## Drosophila melanogaster Lsp2 – Larval serum protein 2

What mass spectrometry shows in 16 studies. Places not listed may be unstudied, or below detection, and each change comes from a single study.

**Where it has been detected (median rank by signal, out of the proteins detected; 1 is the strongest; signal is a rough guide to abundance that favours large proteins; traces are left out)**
prepupa  no. 9 of 6900 (1 study)
larva  no. 78 of 5100 (2 studies, 53 to 100)
flight muscle  no. 85 of 2200 (1 study)
head  no. 200 of 4600 (4 studies, 9 to 3700)
testis  no. 410 of 5700 (1 study)
whole body  no. 420 of 2500 (4 studies, 22 to 2500)
midgut  no. 850 of 1900 (2 studies, 370 to 1300)

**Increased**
salm knockdown vs wild type [indirect flight muscles of adult Drosophila melanogaster]: 2.2× (n=2)

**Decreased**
Lsp2 RNAi vs lacZ RNAi control [adult female Drosophila melanogaster at day 4]: 43× (n=6)
P. entomophila infection (16 h) vs uninfected [dissected guts of adult male Drosophila melanogaster]: 2.9× (n=5)
Lsp2 knockdown vs control [Drosophila melanogaster prepupae]: 250× (n=6)

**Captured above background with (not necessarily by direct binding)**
Golgi Mgat2-TurboID vs cytosolic V5-TurboID labeling [NeutrAvidin pull-downs of biotinylated proteins from fat body of Drosophila melanogaster larvae 6 h after wing imaginal disc ablation]: 12× (n=3)
ER BirA*G3-ER vs cytosolic V5-TurboID labeling [NeutrAvidin pull-downs of biotinylated proteins from fat body of Drosophila melanogaster larvae 6 h after wing imaginal disc ablation]: 5.9× (n=3)
Golgi Mgat2-TurboID vs lacZ without TurboID [NeutrAvidin pull-downs of biotinylated proteins from fat body of Drosophila melanogaster larvae 6 h after wing imaginal disc ablation]: 4.6× (n=3)
Golgi Mgat2-TurboID vs cytosolic V5-TurboID labeling [NeutrAvidin pull-downs of biotinylated proteins from fat body of Drosophila melanogaster larvae 0 h after wing imaginal disc ablation]: 26× (n=3); this study has 4 more such comparisons
Golgi Mgat2-TurboID vs lacZ control without TurboID [biotinylated proteins pulled down from larval hemolymph of Drosophila melanogaster expressing a biotin ligase in the fat body]: 69× (n=3)
Golgi Mgat2-TurboID vs cytosolic V5-TurboID [biotinylated proteins pulled down from larval hemolymph of Drosophila melanogaster expressing a biotin ligase in the fat body]: 99× (n=3)
ER BirA*G3-ER vs lacZ control without TurboID [biotinylated proteins pulled down from larval hemolymph of Drosophila melanogaster expressing a biotin ligase in the fat body]: 20× (n=3)